Thioredoxin (zgc:56493), Danio rerio

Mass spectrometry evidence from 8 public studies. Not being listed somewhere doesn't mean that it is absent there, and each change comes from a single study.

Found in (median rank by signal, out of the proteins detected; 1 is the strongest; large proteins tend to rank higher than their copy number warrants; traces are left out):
- endothelial cells: #19 of 2000 (1 study)
- atrium: #310 of 5300 (1 study)
- ventricle: #340 of 5000 (1 study)
- eye: #210 of 1700 (2 studies, 160 to 260)
- telencephalon: #61 of 130 (1 study)
- heart ventricle: #220 of 440 (1 study)
- larval trunk: #1400 of 5700 (1 study)
- larva: #770 of 1300 (1 study)